**sucB 2-oxoglutarate dehydrogenase, E2 component, dihydrolipoamide succinyltransferase in Mycolicibacterium smegmatis**

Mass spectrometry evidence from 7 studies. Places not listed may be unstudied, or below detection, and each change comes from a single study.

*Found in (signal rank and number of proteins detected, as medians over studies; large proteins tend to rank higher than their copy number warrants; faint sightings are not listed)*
* cultured cells — rank 62 of 3200 (6 studies, 7 to 75)

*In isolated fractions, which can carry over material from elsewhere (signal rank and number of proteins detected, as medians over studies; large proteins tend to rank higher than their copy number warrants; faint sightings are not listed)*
* cultured cells, ribosomes — rank 87 of 3100 (1 study)
* cultured cells, soluble fraction — rank 76 of 1600 (1 study)